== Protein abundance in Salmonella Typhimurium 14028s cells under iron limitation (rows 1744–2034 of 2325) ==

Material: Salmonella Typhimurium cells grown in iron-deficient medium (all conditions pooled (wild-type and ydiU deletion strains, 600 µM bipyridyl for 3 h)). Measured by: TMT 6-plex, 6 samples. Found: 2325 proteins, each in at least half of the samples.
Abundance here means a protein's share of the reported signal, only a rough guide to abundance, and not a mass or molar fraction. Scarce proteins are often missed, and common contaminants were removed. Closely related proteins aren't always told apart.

• dpiA – Transcriptional regulatory protein | 90 ppm
• rpmF – 50S ribosomal protein L32 | 90 ppm
• allR – DNA-binding transcriptional repressor AllR | 90 ppm
• yigL – Putative sugar phosphatase | 89 ppm
• STM14_2981 – Putative cytoplasmic protein | 89 ppm
• ybaM – Uncharacterized protein | 89 ppm
• yeiU – Lipid A 1-diphosphate synthase | 89 ppm
• ispD – 2-C-methyl-D-erythritol 4-phosphate cytidylyltransferase | 88 ppm
• yciA – Acyl-CoA thioester hydrolase | 88 ppm
• STM14_0062 – Transcriptional regulatory protein | 88 ppm
• hnr – Regulator of RpoS | 87 ppm
• sfbB – Methionine import ATP-binding protein MetN | 87 ppm
• ymfB – Phosphatase NudJ | 87 ppm
• xylB – Xylulose kinase | 87 ppm
• yqgF – Putative pre-16S rRNA nuclease | 87 ppm
• yncC – Putative DNA-binding transcriptional regulator | 87 ppm
• STM14_0629 – Putative inner membrane protein | 86 ppm
• gabD – Succinate-semialdehyde dehydrogenase I | 86 ppm
• ilvB – Acetolactate synthase | 86 ppm
• yjeK – Putative aminomutase | 86 ppm
• STM14_2687 – Putative transcriptional regulator | 86 ppm
• pmrD – Polymyxin resistance protein B | 85 ppm
• lpxK – Tetraacyldisaccharide 4-kinase | 85 ppm
• ptsA – PEP-protein phosphotransferase | 84 ppm
• icc – 3,5-cyclic adenosine monophosphate phosphodiesterase CpdA | 83 ppm
• ipk – 4-diphosphocytidyl-2-C-methyl-D-erythritol kinase | 83 ppm
• endA – DNA-specific endonuclease I | 83 ppm
• holB – DNA polymerase III subunit delta | 83 ppm
• srfC – Putative virulence protein | 83 ppm
• ybhL – Putative permease | 82 ppm
• nrdI – Protein NrdI | 82 ppm
• yncD – Putative outer membrane receptor | 82 ppm
• ymbA – Putative outer membrane protein | 82 ppm
• ydcP – Putative collagenase | 82 ppm
• nikR – Nickel-responsive regulator | 82 ppm
• yfhH – Putative DNA-binding transcriptional regulator | 82 ppm
• ybiK – L-asparaginase | 81 ppm
• htrB – Lipid A biosynthesis lauroyltransferase | 81 ppm
• STM14_1829 – Putative cytoplasmic protein | 81 ppm
• ccdB – Toxin addiction system: toxin | 81 ppm
• galS – DNA-binding transcriptional regulator GalS | 81 ppm
• yliA – Glutathione transporter ATP-binding protein | 80 ppm
• birA – Bifunctional ligase/repressor BirA | 80 ppm
• ilvI – Acetolactate synthase | 80 ppm
• rpsR – 30S ribosomal protein S18 | 80 ppm
• STM14_1958 – Aminoglycoside N(6)-acetyltransferase type 1 | 80 ppm
• nirD – Nitrite reductase small subunit | 80 ppm
• STM14_4848 – Putative regulatory protein | 80 ppm
• STM14_3228 – Integrase-like protein | 79 ppm
• yhbH – Putative sigma(54) modulation protein | 79 ppm
• potA – Spermidine/putrescine import ATP-binding protein PotA | 79 ppm
• flk – Flagellar regulator flk | 79 ppm
• yaiI – UPF0178 protein YaiI | 79 ppm
• envZ – Osmolarity sensor protein | 79 ppm
• yhfA – Uncharacterized protein | 78 ppm
• STM14_5448 – Putative transcriptional regulator | 78 ppm
• acrR – DNA-binding transcriptional repressor AcrR | 78 ppm
• maf_2 – dTTP/UTP pyrophosphatase | 78 ppm
• znuC – Zinc import ATP-binding protein ZnuC | 78 ppm
• marR – DNA-binding transcriptional repressor MarR | 78 ppm
• ybjT – Putative nucleoside-diphosphate-sugar epimerase | 78 ppm
• rtcB – Putative cytoplasmic protein | 78 ppm
• sdhD – Succinate dehydrogenase hydrophobic membrane anchor subunit | 77 ppm
• srfA – Putative virulence protein | 77 ppm
• spoU – tRNA (guanosine(18)-2-O)-methyltransferase | 77 ppm
• ldcA – L,D-carboxypeptidase A | 77 ppm
• cyaY – Iron-sulfur cluster assembly protein CyaY | 77 ppm
• STM14_4880 – Putative inner membrane protein | 76 ppm
• yehX – Putative ABC-type proline/glycine betaine transport system ATPase component | 75 ppm
• hpaR – 4-hydroxyphenylacetate catabolism | 75 ppm
• yrbK – Lipopolysaccharide export system protein LptC | 75 ppm
• rimJ – Ribosomal-protein-S5-alanine N-acetyltransferase | 75 ppm
• moaA – GTP 3,8-cyclase | 75 ppm
• ycgR – Flagellar brake protein YcgR | 75 ppm
• STM14_3223 – DNA breaking-rejoining protein | 75 ppm
• yliG – Ribosomal protein S12 methylthiotransferase RimO | 74 ppm
• ydfH – Putative regulatory protein | 74 ppm
• dmsA – Anaerobic dimethyl sulfoxide reductase subunit A | 74 ppm
• flgL – Flagellar hook-associated protein FlgL | 74 ppm
• dut – Deoxyuridine 5-triphosphate nucleotidohydrolase | 74 ppm
• STM14_0650 – Putative inner membrane protein | 74 ppm
• STM14_3799 – Putative methyl-accepting chemotaxis protein | 73 ppm
• lpxB – Lipid-A-disaccharide synthase | 73 ppm
• yccX – Acylphosphatase | 73 ppm
• dam – Site-specific DNA-methyltransferase (adenine-specific) | 73 ppm
• ptpS – 6-carboxy-5,6,7,8-tetrahydropterin synthase | 73 ppm
• STM14_5118 – Putative methyl-accepting chemotaxis protein | 73 ppm
• trpR – Trp operon repressor | 73 ppm
• cbiL – Cobalt-precorrin-2 C(20)-methyltransferase | 73 ppm
• dapF – Diaminopimelate epimerase | 72 ppm
• mgsA – Methylglyoxal synthase | 72 ppm
• ydgQ – Ion-translocating oxidoreductase complex subunit E | 72 ppm
• STM14_5130 – Putative glutathione S-transferase | 72 ppm
• pgsA – CDP-diacylglycerol--glycerol-3-phosphate 3-phosphatidyltransferase | 72 ppm
• yjcD – Uncharacterized protein | 72 ppm
• proW – Glycine betaine transporter membrane protein | 72 ppm
• yjbB – Putative transport protein | 72 ppm
• yohI – tRNA-dihydrouridine(16) synthase | 72 ppm
• yhbL – Glyoxalase | 72 ppm
• yrbB – STAS domain-containing protein | 72 ppm
• ibpB – Small heat shock protein IbpB | 71 ppm
• psiF – Uncharacterized protein | 71 ppm
• STM14_1969 – Putative cytoplasmic protein | 71 ppm
• sapF – Peptide transport protein | 71 ppm
• artJ – Arginine transport system component | 71 ppm
• cycA – D-alanine/D-serine/glycine permease | 71 ppm
• mltB – Murein hydrolase B | 71 ppm
• yjeE – Putative ATPase | 71 ppm
• tacA2 – Antitoxin TacA2 | 71 ppm
• dnaQ – DNA polymerase III subunit epsilon | 70 ppm
• STM14_4564 – Putative regulatory protein | 70 ppm
• priA – Primosomal protein N | 70 ppm
• ybdZ – Putative cytoplasmic protein | 70 ppm
• cof – HMP-PP phosphatase | 70 ppm
• rimL – Ribosomal-protein-L7/L12-serine acetyltransferase | 70 ppm
• nuoI – NADH-quinone oxidoreductase subunit I | 70 ppm
• amiA – N-acetylmuramoyl-l-alanine amidase I | 69 ppm
• rspB – Putative dehydrogenase | 69 ppm
• fdhD – Sulfur carrier protein FdhD | 69 ppm
• hemF – Oxygen-dependent coproporphyrinogen-III oxidase | 69 ppm
• yhiN – Putative periplasmic protein | 69 ppm
• yaeD – D,D-heptose 1,7-bisphosphate phosphatase | 69 ppm
• yadB – Glutamyl-Q tRNA(Asp) synthetase | 69 ppm
• ybbM – Putative transport protein | 68 ppm
• yfgJ – Putative cytoplasmic protein | 68 ppm
• glnQ – Glutamine ABC transporter ATP-binding protein | 68 ppm
• fieF – Cation-efflux pump FieF | 68 ppm
• yjbQ – Putative cytoplasmic protein | 68 ppm
• yhaK – Putative cytoplasmic protein | 68 ppm
• chaB – Cation transport regulator | 67 ppm
• yedE – Putative inner membrane protein | 67 ppm
• thiQ – Thiamine import ATP-binding protein ThiQ | 67 ppm
• rsdB – Resolvase | 67 ppm
• pagC – Virulence membrane protein PAGC | 67 ppm
• uppS – Ditrans,polycis-undecaprenyl-diphosphate synthase ((2E,6E)-farnesyl-diphosphate specific) | 67 ppm
• pabC – 4-amino-4-deoxychorismate lyase | 67 ppm
• ybiU – Putative cytoplasmic protein | 67 ppm
• prgI – Needle complex major subunit | 67 ppm
• STM14_0362 – VirG-like protein | 67 ppm
• fhuD – Iron-hydroxamate transporter substrate-binding subunit | 67 ppm
• bfd – Bacterioferritin-associated ferredoxin | 67 ppm
• STM14_5338 – 4-hydroxy-2-oxoglutarate aldolase | 67 ppm
• srlD – Sorbitol-6-phosphate dehydrogenase | 66 ppm
• bioD_2 – ATP-dependent dethiobiotin synthetase BioD | 66 ppm
• yfcG – Putative glutathione S-transferase | 66 ppm
• yedJ – HD domain-containing protein | 66 ppm
• rlgA – Putative resolvase | 65 ppm
• yhjQ – Cell division protein | 65 ppm
• ppnK – NAD kinase | 65 ppm
• prkB – Phosphoribulokinase | 65 ppm
• smp – Uncharacterized protein | 65 ppm
• yghJ – Putative cytoplasmic protein | 64 ppm
• xerD – Tyrosine recombinase XerD | 64 ppm
• yegN – Multidrug resistance protein MdtB | 64 ppm
• STM14_0658 – Pyridine nucleotide-disulfide oxidoreductase | 64 ppm
• STM14_1987 – Putative inner membrane protein | 64 ppm
• pspC – DNA-binding transcriptional activator PspC | 64 ppm
• cdaR – Carbohydrate diacid transcriptional activator CdaR | 64 ppm
• atpC – ATP synthase epsilon chain | 63 ppm
• STM14_1005 – Putative acyl-CoA dehydrogenase | 63 ppm
• ogt – Methylated-DNA--protein-cysteine methyltransferase | 63 ppm
• yafD – UPF0294 protein YafD | 63 ppm
• STM14_1417 – Prophage lambda integrase | 63 ppm
• pheP – Phenylalanine transporter | 62 ppm
• asnA – Aspartate--ammonia ligase | 62 ppm
• ychK – PNPLA domain-containing protein | 62 ppm
• ydbH – DctA-YdbH domain-containing protein | 62 ppm
• yijO – Putative regulatory protein | 62 ppm
• yeaB – Uncharacterized Nudix hydrolase NudL | 61 ppm
• metB – Cystathionine gamma-synthase | 61 ppm
• hemA – Glutamyl-tRNA reductase | 61 ppm
• chaA – Calcium/sodium:proton antiporter | 60 ppm
• yaeR – VOC domain-containing protein | 60 ppm
• glnE – Bifunctional glutamine synthetase adenylyltransferase/adenylyl-removing enzyme | 59 ppm
• clpS – ATP-dependent Clp protease adapter protein ClpS | 59 ppm
• yifL – Putative outer membrane lipoprotein | 59 ppm
• yicI – Alpha-xylosidase YicI | 59 ppm
• yjjG – Nucleotidase | 59 ppm
• surE – 5/3-nucleotidase SurE | 58 ppm
• celA – N,N-diacetylchitobiose-specific PTS system transporter subunit IIB | 58 ppm
• sdaB – L-serine dehydratase | 58 ppm
• csiE – Stationary phase inducible protein CsiE | 58 ppm
• maf_1 – 7-methyl-GTP pyrophosphatase | 58 ppm
• ampD – N-acetyl-anhydromuranmyl-L-alanine amidase | 58 ppm
• STM14_4166 – Monooxygenase | 58 ppm
• STM14_2650 – Putative periplasmic protein | 58 ppm
• yojI – Multidrug transporter membrane component/ATP-binding component | 58 ppm
• STM14_5336 – Dihydroorotase | 58 ppm
• gntT – High-affinity gluconate permease | 58 ppm
• ycbC – DUF218 domain-containing protein | 58 ppm
• ybdO – Putative transcriptional regulator | 57 ppm
• yneG – Putative cytoplasmic protein | 57 ppm
• yheV – Putative cytoplasmic protein | 57 ppm
• ybhR – Transport permease protein | 57 ppm
• yegV – Putative sugar kinase | 57 ppm
• fimI – Fimbrial protein | 57 ppm
• ydjN – Kinase/transporter-like protein | 57 ppm
• ubiF – 2-octaprenyl-3-methyl-6-methoxy-1,4-benzoquinol hydroxylase | 57 ppm
• ygjT – Putative tellurite resistance protein | 56 ppm
• ynfI – Tat proofreading chaperone DmsD | 56 ppm
• ygaC – Uncharacterized protein | 56 ppm
• gltK – Glutamate/aspartate transporter | 56 ppm
• fliT – Flagellar protein FliT | 56 ppm
• ydeW – Putative transcriptional repressor | 56 ppm
• ycdY – Putative oxidoreductase component | 56 ppm
• clpP – ATP-dependent Clp protease proteolytic subunit | 56 ppm
• pspE – Thiosulfate:cyanide sulfurtransferase (Rhodanese) | 55 ppm
• STM14_5321 – Putative carbohydrate kinase | 55 ppm
• STM14_1287 – Putative sodium/glucose cotransporter | 55 ppm
• yhbP – UPF0306 protein YhbP | 55 ppm
• invH – Needle complex outer membrane lipoprotein | 55 ppm
• yecA – Uncharacterized protein | 55 ppm
• barA – Histidine kinase | 55 ppm
• pabA – Para-aminobenzoate synthase component II | 54 ppm
• STM14_1439 – Prophage DinI | 54 ppm
• STM14_5625 – Putative cytoplasmic protein | 54 ppm
• STM14_3285 – Putative cytoplasmic protein | 54 ppm
• aceA – Isocitrate lyase | 54 ppm
• msgA – Macrophage survival protein | 54 ppm
• prpD – 2-methylcitrate dehydratase | 54 ppm
• eutM – Putative detox protein | 54 ppm
• thiM – Hydroxyethylthiazole kinase | 54 ppm
• ybaO – Putative transcriptional regulator | 53 ppm
• arnD – Probable 4-deoxy-4-formamido-L-arabinose-phosphoundecaprenol deformylase ArnD | 53 ppm
• trmD – tRNA (guanine-N(1)-)-methyltransferase | 53 ppm
• STM14_1461 – Phage head-like protein | 53 ppm
• yjgP – Putative permease | 52 ppm
• yggL – Uncharacterized protein | 52 ppm
• STM14_4554 – Putative glycosyl hydrolase | 52 ppm
• xseB – Exodeoxyribonuclease 7 small subunit | 51 ppm
• STM14_5360 – Carbamate kinase | 51 ppm
• STM14_2852 – Putative chemotaxis signal transduction protein | 51 ppm
• ycfC – High frequency lysogenization protein HflD homolog | 51 ppm
• orf70 – Fumarase D | 51 ppm
• STM14_4235 – Putative cytoplasmic protein | 51 ppm
• yhjD – Putative tRNA-processing ribonuclease | 51 ppm
• soxR – Redox-sensing transcriptional activator | 51 ppm
• lgt – Phosphatidylglycerol--prolipoprotein diacylglyceryl transferase | 51 ppm
• ampH – Beta-lactamase/D-alanine carboxypeptidase | 51 ppm
• yheL – Protein TusB | 51 ppm
• yraR – Putative nucleoside-diphosphate-sugar epimerase | 50 ppm
• STM14_3770 – Putative transcriptional regulator | 50 ppm
• yhiQ – Ribosomal RNA small subunit methyltransferase J | 50 ppm
• STM14_1866 – Putative transcriptional regulator | 50 ppm
• yhdP – Uncharacterized protein | 50 ppm
• yigP – Putative inner membrane protein | 50 ppm
• dbpA – ATP-dependent RNA helicase DbpA | 50 ppm
• gntK – Gluconokinase | 49 ppm
• hisP – Histidine/lysine/arginine/ornithine transporter subunit | 49 ppm
• fhuB – Iron-hydroxamate transporter permease subunit | 49 ppm
• tacT1 – tRNA-acetylating toxin 1 | 49 ppm
• yebU – Ribosomal RNA small subunit methyltransferase F | 49 ppm
• STM14_0667 – Putative inner membrane protein | 49 ppm
• ydiY – Putative outer membrane protein | 49 ppm
• nuoA – NADH-quinone oxidoreductase subunit A | 49 ppm
• mutH – DNA mismatch repair protein MutH | 49 ppm
• ybaV – Putative DNA uptake protein | 48 ppm
• ubiH – 2-octaprenyl-6-methoxyphenyl hydroxylase | 48 ppm
• recF – DNA replication and repair protein RecF | 48 ppm
• aroH – Phospho-2-dehydro-3-deoxyheptonate aldolase | 48 ppm
• yacL – UPF0231 protein YacL | 48 ppm
• STM14_3637 – Putative transcriptional regulator | 48 ppm
• STM14_0672 – Putative PTS system mannose-specific enzyme IIAB | 47 ppm
• yejF – Putative ABC-type transport system ATPase component | 47 ppm
• yiaG – Putative transcriptional regulator | 47 ppm
• fdoH – Formate dehydrogenase iron-sulfur subunit | 47 ppm
• ycdZ – Putative inner membrane protein | 47 ppm
• sicA – Secretion chaperone | 47 ppm
• rmf – Ribosome modulation factor | 47 ppm
• nuoL – NADH dehydrogenase subunit L | 47 ppm
• iciA – HTH-type transcriptional regulator ArgP | 46 ppm
• yqiK – PHB domain-containing protein | 46 ppm
• yqhA – UPF0114 protein YqhA | 46 ppm
• ychM – Putative sulfate transporter YchM | 46 ppm
• ybeM – Putative hydrolase | 46 ppm
• yrbE – Putative transport protein | 45 ppm
• menA – 1,4-dihydroxy-2-naphthoate octaprenyltransferase | 45 ppm
• yciM – Lipopolysaccharide assembly protein B | 45 ppm
• tacT3 – tRNA-acetylating toxin 3 | 45 ppm
• menI – 1,4-dihydroxy-2-naphthoyl-CoA hydrolase | 45 ppm
• cysP – Thiosulfate transporter subunit | 45 ppm
• STM14_3217 – Putative regulator | 45 ppm
• recQ – ATP-dependent DNA helicase RecQ | 45 ppm
• sfbC – Putative ABC transporter permease component | 45 ppm
• cueR – DNA-binding transcriptional regulator CueR | 45 ppm
• miaE – Hydroxylase | 45 ppm
• yccS – Putative transporter | 45 ppm
• fepD – Iron-enterobactin transporter membrane protein | 45 ppm
• pipB2 – Secreted effector protein | 45 ppm
• lrhA – NADH dehydrogenase transcriptional repressor | 44 ppm
• glnG – DNA-binding transcriptional regulator NtrC | 44 ppm